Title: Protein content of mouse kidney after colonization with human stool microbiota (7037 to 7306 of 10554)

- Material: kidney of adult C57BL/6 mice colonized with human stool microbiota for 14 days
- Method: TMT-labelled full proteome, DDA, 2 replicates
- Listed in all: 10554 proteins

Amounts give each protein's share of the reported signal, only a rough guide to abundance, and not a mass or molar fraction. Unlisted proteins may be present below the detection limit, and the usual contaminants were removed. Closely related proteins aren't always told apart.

7037. Mbd2 | 6.1 ppm
7038. Fbxl20 | 6.1 ppm
7039. Itgb6 | 6.1 ppm
7040. Cfhr1 | 6.1 ppm
7041. Plce1 | 6.1 ppm
7042. Cpne8 | 6.1 ppm
7043. Fmc1 | 6.1 ppm
7044. Zfx | 6.1 ppm
7045. Fam110b | 6.1 ppm
7046. Nrp2 | 6.1 ppm
7047. Armcx3 | 6.1 ppm
7048. Ankrd52 | 6.1 ppm
7049. Vma12 | 6.1 ppm
7050. Prr5 | 6.1 ppm
7051. Znrf2 | 6.1 ppm
7052. Nfyc | 6.1 ppm
7053. Apoa5 | 6 ppm
7054. Sdr42e1 | 6 ppm
7055. Ssh1 | 6 ppm
7056. Pan2 | 6 ppm
7057. Kbtbd4 | 6 ppm
7058. Phf8 | 6 ppm
7059. Taf5 | 6 ppm
7060. Lrrc75a | 6 ppm
7061. Mb | 6 ppm
7062. Rgs6 | 6 ppm
7063. 0610012G03Rik | 6 ppm
7064. Gtpbp8 | 6 ppm
7065. B3glct | 6 ppm
7066. Cep350 | 6 ppm
7067. Tfcp2l1 | 6 ppm
7068. Rgs9 | 6 ppm
7069. Chn2 | 6 ppm
7070. P3h1 | 6 ppm
7071. R3hcc1l | 6 ppm
7072. Piezo1 | 6 ppm
7073. Dnaaf10 | 6 ppm
7074. St8sia1 | 6 ppm
7075. Elapor2 | 6 ppm
7076. Bms1 | 6 ppm
7077. She | 6 ppm
7078. Ell | 6 ppm
7079. F3 | 6 ppm
7080. Kcna4 | 6 ppm
7081. Efemp1 | 6 ppm
7082. Igsf21 | 6 ppm
7083. Chd5 | 6 ppm
7084. Rai1 | 6 ppm
7085. Satb1 | 6 ppm
7086. Lpar1 | 6 ppm
7087. Tubgcp4 | 6 ppm
7088. Igha | 6 ppm
7089. B4galnt1 | 5.9 ppm
7090. Mrtfa | 5.9 ppm
7091. Dhx40 | 5.9 ppm
7092. Zmym2 | 5.9 ppm
7093. Fas | 5.9 ppm
7094. Mogat2 | 5.9 ppm
7095. Cldn10 | 5.9 ppm
7096. Heatr6 | 5.9 ppm
7097. Rcbtb2 | 5.9 ppm
7098. Ppbp | 5.9 ppm
7099. Tbr1 | 5.9 ppm
7100. Ccnyl1 | 5.9 ppm
7101. Ube2f | 5.9 ppm
7102. Ash1l | 5.9 ppm
7103. Noc3l | 5.9 ppm
7104. Bloc1s4 | 5.9 ppm
7105. Tmem160 | 5.9 ppm
7106. Rrp7a | 5.9 ppm
7107. Fdft1 | 5.9 ppm
7108. Snx33 | 5.9 ppm
7109. Bcl6 | 5.9 ppm
7110. Dscaml1 | 5.9 ppm
7111. Ap4m1 | 5.9 ppm
7112. Ofd1 | 5.8 ppm
7113. Cdc123 | 5.8 ppm
7114. Arrb2 | 5.8 ppm
7115. Vdr | 5.8 ppm
7116. Slc6a15 | 5.8 ppm
7117. Yipf6 | 5.8 ppm
7118. Pdgfra | 5.8 ppm
7119. Zfp36l2 | 5.8 ppm
7120. Grik2 | 5.8 ppm
7121. Emc9 | 5.8 ppm
7122. Cbln1 | 5.8 ppm
7123. Fmod | 5.8 ppm
7124. Dennd2b | 5.8 ppm
7125. Soat1 | 5.8 ppm
7126. Cntfr | 5.8 ppm
7127. Cirbp | 5.8 ppm
7128. Fbxl18 | 5.8 ppm
7129. Ttpal | 5.8 ppm
7130. Cdk19 | 5.8 ppm
7131. Dnajb5 | 5.8 ppm
7132. Chd1l | 5.8 ppm
7133. Sdcbp | 5.8 ppm
7134. Rsrc1 | 5.8 ppm
7135. Nacc1 | 5.8 ppm
7136. Mtrf1 | 5.8 ppm
7137. Rims3 | 5.8 ppm
7138. Ptprn | 5.8 ppm
7139. Enpp5 | 5.8 ppm
7140. Amigo1 | 5.8 ppm
7141. Usp35 | 5.8 ppm
7142. Arhgef37 | 5.8 ppm
7143. Spin1 | 5.8 ppm
7144. Ezh1 | 5.7 ppm
7145. Slc6a5 | 5.7 ppm
7146. Serinc1 | 5.7 ppm
7147. Cpne9 | 5.7 ppm
7148. Csnk1g2 | 5.7 ppm
7149. Rnf167 | 5.7 ppm
7150. Fam25a | 5.7 ppm
7151. Emg1 | 5.7 ppm
7152. Tma16 | 5.7 ppm
7153. Gabra2 | 5.7 ppm
7154. Sumf2 | 5.7 ppm
7155. Purg | 5.7 ppm
7156. Slc1a6 | 5.7 ppm
7157. Kng2 | 5.7 ppm
7158. Nr2c2 | 5.7 ppm
7159. Phf6 | 5.7 ppm
7160. Aqp2 | 5.7 ppm
7161. Hspbap1 | 5.7 ppm
7162. Wdr41 | 5.7 ppm
7163. Ark2n | 5.7 ppm
7164. Garnl3 | 5.7 ppm
7165. Cebpzos | 5.7 ppm
7166. Dpm3 | 5.7 ppm
7167. Snx24 | 5.7 ppm
7168. Nacad | 5.7 ppm
7169. Ift43 | 5.7 ppm
7170. Cd44 | 5.7 ppm
7171. Kbtbd7 | 5.7 ppm
7172. Eif2ak3 | 5.7 ppm
7173. Mid1ip1 | 5.7 ppm
7174. Taf2 | 5.7 ppm
7175. Pde7a | 5.7 ppm
7176. Timm8a1 | 5.7 ppm
7177. Flcn | 5.7 ppm
7178. Sgcd | 5.7 ppm
7179. Islr2 | 5.7 ppm
7180. Sdc2 | 5.7 ppm
7181. Ttc5 | 5.7 ppm
7182. Ppp4c | 5.7 ppm
7183. Atm | 5.7 ppm
7184. Slc25a30 | 5.7 ppm
7185. Sgsh | 5.7 ppm
7186. Yif1a | 5.6 ppm
7187. Xrcc4 | 5.6 ppm
7188. Sfr1 | 5.6 ppm
7189. Pomgnt2 | 5.6 ppm
7190. Slc25a29 | 5.6 ppm
7191. Lrg1 | 5.6 ppm
7192. Rell1 | 5.6 ppm
7193. Mcpt4 | 5.6 ppm
7194. Eaf1 | 5.6 ppm
7195. Ift22 | 5.6 ppm
7196. Syne3 | 5.6 ppm
7197. Ift56 | 5.6 ppm
7198. Fnta | 5.6 ppm
7199. B3GNT2 | 5.6 ppm
7200. Actr5 | 5.6 ppm
7201. Pja2 | 5.6 ppm
7202. Fbxo9 | 5.6 ppm
7203. Akr1b8 | 5.6 ppm
7204. Cpa3 | 5.6 ppm
7205. Mrm2 | 5.6 ppm
7206. Psmb9 | 5.6 ppm
7207. Pnliprp1 | 5.6 ppm
7208. Fhod3 | 5.6 ppm
7209. Phkg1 | 5.6 ppm
7210. Nab2 | 5.6 ppm
7211. Zfp37 | 5.6 ppm
7212. Tarbp2 | 5.6 ppm
7213. Qtrt2 | 5.6 ppm
7214. Rbfa | 5.6 ppm
7215. Pdf | 5.6 ppm
7216. Rpgr | 5.6 ppm
7217. Ctss | 5.6 ppm
7218. Slx9 | 5.6 ppm
7219. Morc3 | 5.6 ppm
7220. Rnf149 | 5.5 ppm
7221. Znf532 | 5.5 ppm
7222. Nopchap1 | 5.5 ppm
7223. Mterf4 | 5.5 ppm
7224. Aph1a | 5.5 ppm
7225. D3Ertd751e | 5.5 ppm
7226. Ipcef1 | 5.5 ppm
7227. Tmub2 | 5.5 ppm
7228. Yrdc | 5.5 ppm
7229. Gba2 | 5.5 ppm
7230. Smad5 | 5.5 ppm
7231. Ap1ar | 5.5 ppm
7232. Smc4 | 5.5 ppm
7233. Cbx4 | 5.5 ppm
7234. Epn3 | 5.5 ppm
7235. Mfap3l | 5.5 ppm
7236. Dusp28 | 5.5 ppm
7237. Ogfod3 | 5.5 ppm
7238. Xkr7 | 5.5 ppm
7239. Galnt4 | 5.5 ppm
7240. Ankrd34a | 5.5 ppm
7241. Gps2 | 5.5 ppm
7242. Rab29 | 5.5 ppm
7243. Pfkfb3 | 5.5 ppm
7244. Ttc8 | 5.5 ppm
7245. Mboat2 | 5.5 ppm
7246. Bnip3l | 5.5 ppm
7247. Pias4 | 5.5 ppm
7248. Ttc28 | 5.5 ppm
7249. Stat5a | 5.5 ppm
7250. Ube2d3 | 5.5 ppm
7251. Zbtb7b | 5.5 ppm
7252. Cdk20 | 5.5 ppm
7253. Spata2l | 5.5 ppm
7254. Sppl2b | 5.5 ppm
7255. Atxn1l | 5.5 ppm
7256. Kdelr1 | 5.5 ppm
7257. Txndc15 | 5.5 ppm
7258. Sytl2 | 5.4 ppm
7259. Sdhaf3 | 5.4 ppm
7260. Tmem242 | 5.4 ppm
7261. Mapk7 | 5.4 ppm
7262. Lzts2 | 5.4 ppm
7263. Ciao2a | 5.4 ppm
7264. Rpp30 | 5.4 ppm
7265. Brd1 | 5.4 ppm
7266. Tfcp2 | 5.4 ppm
7267. Rnasel | 5.4 ppm
7268. Phospho2 | 5.4 ppm
7269. Nedd1 | 5.4 ppm
7270. Pcsk2 | 5.4 ppm
7271. Macrod2 | 5.4 ppm
7272. Sparc | 5.4 ppm
7273. Mtf2 | 5.4 ppm
7274. Mettl1 | 5.4 ppm
7275. Brd3os | 5.4 ppm
7276. Clcn6 | 5.4 ppm
7277. Pptc7 | 5.4 ppm
7278. Rfx5 | 5.4 ppm
7279. Csmd1 | 5.4 ppm
7280. Yipf4 | 5.4 ppm
7281. Bbs4 | 5.4 ppm
7282. Pias1 | 5.4 ppm
7283. Hs2st1 | 5.4 ppm
7284. Tnk2 | 5.4 ppm
7285. Osbpl5 | 5.4 ppm
7286. Q9CYS6 Uncharacterized protein C2orf72 homolog | 5.4 ppm
7287. Clgn | 5.4 ppm
7288. Slc10a5 | 5.4 ppm
7289. Fam185a | 5.4 ppm
7290. Tmem72 | 5.4 ppm
7291. Slc39a8 | 5.4 ppm
7292. Slitrk5 | 5.4 ppm
7293. C1qa | 5.4 ppm
7294. Ssx2ip | 5.4 ppm
7295. Ulk3 | 5.4 ppm
7296. Efnb3 | 5.3 ppm
7297. Fam76b | 5.3 ppm
7298. Gfod1 | 5.3 ppm
7299. Pvr | 5.3 ppm
7300. Map3k10 | 5.3 ppm
7301. Osbpl7 | 5.3 ppm
7302. Zfp62 | 5.3 ppm
7303. Hsd3b7 | 5.3 ppm
7304. Tmem209 | 5.3 ppm
7305. Gtf2h4 | 5.3 ppm
7306. Dda1 | 5.3 ppm